## Capn13 – Calpain-13 in Mus musculus

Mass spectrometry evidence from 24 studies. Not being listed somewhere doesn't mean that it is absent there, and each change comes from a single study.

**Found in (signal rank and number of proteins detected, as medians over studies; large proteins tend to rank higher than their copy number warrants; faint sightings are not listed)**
- distal colon — no. 910 of 6000 (1 study)
- small intestine epithelium — no. 1100 of 4900 (1 study)
- gastric epithelial cells — no. 1200 of 4400 (1 study)
- colon (Mus musculus with Citrobacter rodentium) — no. 1300 of 4700 (1 study)
- colon enterocytes — no. 830 of 1500 (1 study)
- colon epithelial cells — no. 2000 of 6800 (3 studies, 1700 to 2000)
- ileum — no. 2100 of 6100 (1 study)
- colon — no. 1800 of 4400 (8 studies, middle half 1200 to 2500)
- proximal colon — no. 2200 of 5900 (1 study)
- colon epithelium (Mus musculus with Citrobacter rodentium) — no. 2700 of 6300 (1 study)
- intestinal epithelial cells — no. 3000 of 7300 (1 study)
- stomach — no. 3200 of 7700 (3 studies, 2300 to 5400)
- intestine — no. 3500 of 8000 (1 study)
- intestinal crypts — no. 2600 of 4100 (1 study)
- small intestine — no. 4100 of 6900 (1 study)
- large intestine — no. 4900 of 7300 (1 study)

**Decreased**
- intestinal epithelial cells isolated from the colon of mice | wild-type Citrobacter rodentium infection vs uninfected | 1.4-fold (n=2)

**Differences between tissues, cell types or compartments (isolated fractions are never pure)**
- Mus musculus | distal vs proximal colon epithelium | quantified only in distal colon (n=4)